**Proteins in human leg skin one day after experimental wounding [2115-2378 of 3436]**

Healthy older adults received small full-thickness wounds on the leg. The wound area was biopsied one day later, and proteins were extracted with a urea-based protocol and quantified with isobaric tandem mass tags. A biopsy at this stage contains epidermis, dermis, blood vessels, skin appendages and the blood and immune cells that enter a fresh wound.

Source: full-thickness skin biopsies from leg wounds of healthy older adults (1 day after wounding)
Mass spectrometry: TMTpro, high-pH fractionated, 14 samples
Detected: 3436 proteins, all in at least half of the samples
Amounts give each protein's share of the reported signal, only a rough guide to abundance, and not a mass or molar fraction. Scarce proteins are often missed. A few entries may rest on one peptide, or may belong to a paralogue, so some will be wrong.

| gene name | protein id | abundance (ppm) | found in |
| --- | --- | --- | --- |
| CFAP97 | Q9P2B7 | 47 | 9/14 |
| PAWR | Q96IZ0 | 47 | 14/14 |
| UROD | P06132 | 47 | 14/14 |
| TIMP1 | P01033 | 47 | 14/14 |
| IGLV4-60 | A0A075B6I1 | 47 | 14/14 |
| C4BPB | P20851 | 46 | 14/14 |
| CDA | P32320 | 46 | 14/14 |
| SEC23B | Q15437 | 46 | 14/14 |
| RAP1A | P62834 | 46 | 14/14 |
| PLAA | Q9Y263 | 46 | 14/14 |
| DNAJA1 | P31689 | 46 | 14/14 |
| SEC61A1 | P61619 | 46 | 14/14 |
| ATP5MF | P56134 | 46 | 14/14 |
| TRIP11 | Q15643 | 46 | 14/14 |
| ARL8A | Q96BM9 | 46 | 14/14 |
| CFHR5 | Q9BXR6 | 46 | 14/14 |
| SULT1A4 | P0DMN0 | 45 | 14/14 |
| SLMAP | Q14BN4 | 45 | 14/14 |
| HSBP1 | O75506 | 45 | 14/14 |
| ADA | P00813 | 45 | 14/14 |
| GMPPB | Q9Y5P6 | 45 | 14/14 |
| JPT1 | Q9UK76 | 45 | 14/14 |
| KIAA1143 | Q96AT1 | 45 | 14/14 |
| WDR77 | Q9BQA1 | 45 | 14/14 |
| LAMTOR3 | Q9UHA4 | 45 | 10/14 |
| DLGAP4 | Q9Y2H0 | 45 | 14/14 |
| HPGDS | O60760 | 45 | 9/14 |
| LZTFL1 | Q9NQ48 | 45 | 9/14 |
| NCCRP1 | Q6ZVX7 | 45 | 14/14 |
| FEN1 | P39748 | 45 | 14/14 |
| EPN2 | O95208 | 45 | 14/14 |
| LMO7 | Q8WWI1 | 44 | 14/14 |
| CPOX | P36551 | 44 | 14/14 |
| DYSF | O75923 | 44 | 14/14 |
| THBS2 | P35442 | 44 | 14/14 |
| PTK7 | Q13308 | 44 | 14/14 |
| ARAP1 | Q96P48 | 44 | 14/14 |
| SLC4A2 | P04920 | 44 | 10/14 |
| THYN1 | Q9P016 | 44 | 14/14 |
| FXR1 | P51114 | 44 | 10/14 |
| BAG2 | O95816 | 44 | 14/14 |
| SPCS2 | Q15005 | 44 | 14/14 |
| C1QB | P02746 | 44 | 14/14 |
| NUP62 | P37198 | 44 | 14/14 |
| NCF1C | A8MVU1 | 44 | 10/14 |
| TJP2 | Q9UDY2 | 44 | 14/14 |
| SCRIB | Q14160 | 44 | 10/14 |
| COL16A1 | Q07092 | 44 | 10/14 |
| SERPINB7 | O75635 | 44 | 14/14 |
| CD276 | Q5ZPR3 | 44 | 14/14 |
| TRAPPC3 | O43617 | 44 | 14/14 |
| NMT1 | P30419 | 44 | 14/14 |
| GAP43 | P17677 | 44 | 14/14 |
| RAB5A | P20339 | 43 | 14/14 |
| CUL2 | Q13617 | 43 | 14/14 |
| TACC1 | O75410 | 43 | 14/14 |
| MTCH2 | Q9Y6C9 | 43 | 14/14 |
| CCDC50 | Q8IVM0 | 43 | 9/14 |
| PPP6C | O00743 | 43 | 14/14 |
| CHL1 | O00533 | 43 | 14/14 |
| LPA | P08519 | 43 | 14/14 |
| CLCA2 | Q9UQC9 | 43 | 14/14 |
| CARS1 | P49589 | 43 | 14/14 |
| SERPINB10 | P48595 | 43 | 14/14 |
| RAB8B | Q92930 | 43 | 14/14 |
| ISLR | O14498 | 43 | 14/14 |
| XRN2 | Q9H0D6 | 43 | 14/14 |
| SERPINA5 | P05154 | 43 | 14/14 |
| NDUFS8 | O00217 | 43 | 14/14 |
| PCK2 | Q16822 | 43 | 14/14 |
| NAA15 | Q9BXJ9 | 43 | 14/14 |
| OAT | P04181 | 43 | 14/14 |
| MICAL1 | Q8TDZ2 | 43 | 14/14 |
| GIT2 | Q14161 | 43 | 14/14 |
| CPNE1 | Q99829 | 43 | 14/14 |
| ARL1 | P40616 | 42 | 14/14 |
| PABPC4 | Q13310 | 42 | 14/14 |
| CLIC3 | O95833 | 42 | 14/14 |
| H1-1 | Q02539 | 42 | 10/14 |
| IGKV1D-33 | P01593 | 42 | 14/14 |
| RAB27B | O00194 | 42 | 14/14 |
| RIDA | P52758 | 42 | 14/14 |
| CEP85 | Q6P2H3 | 42 | 14/14 |
| DERA | Q9Y315 | 42 | 14/14 |
| UBA3 | Q8TBC4 | 42 | 14/14 |
| MEAK7 | Q6P9B6 | 42 | 14/14 |
| PLOD1 | Q02809 | 42 | 14/14 |
| MFAP1 | P55081 | 42 | 14/14 |
| EIF4E | P06730 | 42 | 9/14 |
| TPK1 | Q9H3S4 | 42 | 9/14 |
| TTN | Q8WZ42 | 41 | 9/14 |
| TSC22D2 | O75157 | 41 | 9/14 |
| SEC23IP | Q9Y6Y8 | 41 | 14/14 |
| RAB8A | P61006 | 41 | 14/14 |
| TNPO2 | O14787 | 41 | 14/14 |
| KLK7 | P49862 | 41 | 14/14 |
| NDE1 | Q9NXR1 | 41 | 10/14 |
| SEC11A | P67812 | 41 | 14/14 |
| IPO7 | O95373 | 41 | 14/14 |
| ALCAM | Q13740 | 41 | 14/14 |
| CSMD3 | Q7Z407 | 41 | 9/14 |
| IGKV1-5 | P01602 | 41 | 14/14 |
| STAM | Q92783 | 41 | 14/14 |
| TIMM10 | P62072 | 41 | 14/14 |
| STK24 | Q9Y6E0 | 41 | 9/14 |
| SRP68 | Q9UHB9 | 41 | 14/14 |
| TMX1 | Q9H3N1 | 41 | 14/14 |
| WASL | O00401 | 40 | 14/14 |
| UBR4 | Q5T4S7 | 40 | 14/14 |
| ZC3HAV1 | Q7Z2W4 | 40 | 14/14 |
| SMS | P52788 | 40 | 14/14 |
| CPSF7 | Q8N684 | 40 | 14/14 |
| DFFA | O00273 | 40 | 14/14 |
| NDUFA5 | Q16718 | 40 | 14/14 |
| GSTT2B | P0CG30 | 40 | 9/14 |
| TRAP1 | Q12931 | 40 | 14/14 |
| GSDMA | Q96QA5 | 40 | 14/14 |
| MOB4 | Q9Y3A3 | 40 | 14/14 |
| PPFIBP1 | Q86W92 | 39 | 14/14 |
| SDCBP | O00560 | 39 | 14/14 |
| PDGFRB | P09619 | 39 | 14/14 |
| IGKV3-15 | P01624 | 39 | 10/14 |
| NPLOC4 | Q8TAT6 | 39 | 14/14 |
| ITGA5 | P08648 | 39 | 14/14 |
| S100A1 | P23297 | 39 | 14/14 |
| SUSD2 | Q9UGT4 | 39 | 10/14 |
| PRCP | P42785 | 39 | 14/14 |
| FKBP5 | Q13451 | 39 | 14/14 |
| SNRPF | P62306 | 39 | 14/14 |
| STT3B | Q8TCJ2 | 39 | 14/14 |
| PIP4K2A | P48426 | 39 | 14/14 |
| DNAJC3 | Q13217 | 39 | 14/14 |
| CRISP3 | P54108 | 39 | 14/14 |
| SYCP2 | Q9BX26 | 39 | 14/14 |
| HOOK3 | Q86VS8 | 39 | 14/14 |
| PPP2R5D | Q14738 | 39 | 14/14 |
| NT5C | Q8TCD5 | 39 | 14/14 |
| ALDH18A1 | P54886 | 39 | 14/14 |
| SMCO1 | Q147U7 | 39 | 10/14 |
| HSDL2 | Q6YN16 | 39 | 9/14 |
| ZC3H15 | Q8WU90 | 39 | 14/14 |
| DOCK7 | Q96N67 | 39 | 14/14 |
| RABEP1 | Q15276 | 38 | 14/14 |
| MYO10 | Q9HD67 | 38 | 14/14 |
| ADD2 | P35612 | 38 | 14/14 |
| SRPRA | P08240 | 38 | 14/14 |
| LAMA3 | Q16787 | 38 | 14/14 |
| CACNA2D1 | P54289 | 38 | 10/14 |
| AIDA | Q96BJ3 | 38 | 14/14 |
| DLG3 | Q92796 | 38 | 9/14 |
| GNA11 | P29992 | 38 | 9/14 |
| BAIAP2 | Q9UQB8 | 38 | 14/14 |
| TPP2 | P29144 | 38 | 14/14 |
| PPCS | Q9HAB8 | 38 | 14/14 |
| SLC25A11 | Q02978 | 38 | 14/14 |
| IDH3G | P51553 | 38 | 14/14 |
| CTPS1 | P17812 | 38 | 10/14 |
| COPS5 | Q92905 | 38 | 14/14 |
| NAPG | Q99747 | 38 | 14/14 |
| CFP | P27918 | 38 | 14/14 |
| CETN2 | P41208 | 38 | 14/14 |
| SEC24D | O94855 | 38 | 14/14 |
| S100A12 | P80511 | 38 | 14/14 |
| KLC3 | Q6P597 | 38 | 10/14 |
| CCDC47 | Q96A33 | 38 | 14/14 |
| CIAO2B | Q9Y3D0 | 38 | 14/14 |
| GAR1 | Q9NY12 | 38 | 14/14 |
| TNPO1 | Q92973 | 37 | 14/14 |
| RNMT | O43148 | 37 | 9/14 |
| IGLV1-40 | P01703 | 37 | 14/14 |
| TCERG1 | O14776 | 37 | 14/14 |
| CORO7 | P57737 | 37 | 14/14 |
| COX7B | P24311 | 37 | 14/14 |
| MAP2 | P11137 | 37 | 14/14 |
| SPECC1 | Q5M775 | 37 | 14/14 |
| CELF2 | O95319 | 37 | 14/14 |
| SLC2A3 | P11169 | 37 | 14/14 |
| ITSN2 | Q9NZM3 | 37 | 9/14 |
| SNRPD1 | P62314 | 37 | 14/14 |
| EXOC5 | O00471 | 37 | 14/14 |
| FAM114A2 | Q9NRY5 | 37 | 14/14 |
| PAPLN | O95428 | 37 | 9/14 |
| TKFC | Q3LXA3 | 37 | 9/14 |
| SEH1L | Q96EE3 | 37 | 14/14 |
| VPS28 | Q9UK41 | 37 | 14/14 |
| RCSD1 | Q6JBY9 | 36 | 14/14 |
| GTF2I | P78347 | 36 | 14/14 |
| ZC3H18 | Q86VM9 | 36 | 14/14 |
| IFIT3 | O14879 | 36 | 14/14 |
| MMRN2 | Q9H8L6 | 36 | 14/14 |
| IGKJ1 | A0A0A0MT89 | 36 | 14/14 |
| PFDN5 | Q99471 | 36 | 14/14 |
| NDUFV3 | P56181 | 36 | 10/14 |
| NECAP2 | Q9NVZ3 | 36 | 14/14 |
| CDIPT | O14735 | 36 | 10/14 |
| TTC28 | Q96AY4 | 36 | 10/14 |
| PTPN12 | Q05209 | 36 | 14/14 |
| PDXDC1 | Q6P996 | 36 | 14/14 |
| DPP7 | Q9UHL4 | 36 | 14/14 |
| RMDN1 | Q96DB5 | 36 | 14/14 |
| CSNK2B | P67870 | 36 | 10/14 |
| SEPHS1 | P49903 | 36 | 14/14 |
| ICAM3 | P32942 | 36 | 14/14 |
| POLR2E | P19388 | 36 | 14/14 |
| RPL38 | P63173 | 36 | 14/14 |
| DAD1 | P61803 | 36 | 14/14 |
| PCP4 | P48539 | 36 | 14/14 |
| UBE2O | Q9C0C9 | 35 | 10/14 |
| THUMPD1 | Q9NXG2 | 35 | 14/14 |
| ACTN3 | Q08043 | 35 | 10/14 |
| MAPK14 | Q16539 | 35 | 14/14 |
| CRLF3 | Q8IUI8 | 35 | 14/14 |
| ZNF706 | Q9Y5V0 | 35 | 9/14 |
| CCDC22 | O60826 | 35 | 14/14 |
| CMC4 | P56277 | 35 | 10/14 |
| FETUB | Q9UGM5 | 35 | 14/14 |
| RP2 | O75695 | 35 | 14/14 |
| COQ9 | O75208 | 35 | 14/14 |
| TCOF1 | Q13428 | 35 | 14/14 |
| PPME1 | Q9Y570 | 35 | 14/14 |
| GBA1 | P04062 | 35 | 14/14 |
| AP3S1 | Q92572 | 35 | 14/14 |
| PAFAH1B3 | Q15102 | 35 | 14/14 |
| DYNC1LI1 | Q9Y6G9 | 35 | 9/14 |
| DNAJC13 | O75165 | 35 | 14/14 |
| TIPRL | O75663 | 35 | 14/14 |
| PPP4C | P60510 | 35 | 14/14 |
| CSK | P41240 | 35 | 14/14 |
| PRPF6 | O94906 | 35 | 14/14 |
| IGKV2-29 | A2NJV5 | 35 | 14/14 |
| CHMP4A | Q9BY43 | 35 | 9/14 |
| UFL1 | O94874 | 34 | 14/14 |
| CEACAM8 | P31997 | 34 | 14/14 |
| PLP2 | Q04941 | 34 | 14/14 |
| NUDT3 | O95989 | 34 | 14/14 |
| RPL28 | P46779 | 34 | 14/14 |
| UFM1 | P61960 | 34 | 14/14 |
| CNTRL | Q7Z7A1 | 34 | 13/14 |
| RENBP | P51606 | 34 | 14/14 |
| CHD4 | Q14839 | 34 | 14/14 |
| ATXN3 | P54252 | 34 | 14/14 |
| DUSP3 | P51452 | 34 | 14/14 |
| STOML2 | Q9UJZ1 | 34 | 14/14 |
| SP100 | P23497 | 34 | 14/14 |
| ADO | Q96SZ5 | 34 | 14/14 |
| KCMF1 | Q9P0J7 | 34 | 14/14 |
| PAIP2 | Q9BPZ3 | 34 | 14/14 |
| PPIF | P30405 | 34 | 14/14 |
| DAB2IP | Q5VWQ8 | 34 | 10/14 |
| SRP54 | P61011 | 34 | 14/14 |
| PADI2 | Q9Y2J8 | 34 | 14/14 |
| UBE2I | P63279 | 34 | 14/14 |
| IGLV2-8 | P01709 | 34 | 14/14 |
| DCTPP1 | Q9H773 | 34 | 14/14 |
| S100B | P04271 | 34 | 14/14 |
| HMGN3 | Q15651 | 33 | 9/14 |
| RAPH1 | Q70E73 | 33 | 14/14 |
| STIM1 | Q13586 | 33 | 14/14 |
| NCK1 | P16333 | 33 | 10/14 |
| SNAP29 | O95721 | 33 | 14/14 |
| STRN3 | Q13033 | 33 | 9/14 |
| STAM2 | O75886 | 33 | 14/14 |
| DNAJB6 | O75190 | 33 | 14/14 |
| TMEM205 | Q6UW68 | 33 | 14/14 |